Clostridioides difficile CD630_36610 (MazG-like family protein) [Q181R3]

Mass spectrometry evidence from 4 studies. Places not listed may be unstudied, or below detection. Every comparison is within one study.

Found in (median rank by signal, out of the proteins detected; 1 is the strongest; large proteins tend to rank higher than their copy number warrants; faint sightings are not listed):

• cultured cells (Clostridioides difficile with Agathobacter rectalis) — no. 570 of 1700 (1 study)
• cultured cells — no. 620 of 1600 (3 studies, 360 to 750)

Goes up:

• spores of Clostridioides difficile 630 vs vegetative cells of Clostridioides difficile 630 grown in culture | spores vs vegetative cells | 6.1-fold (n=3)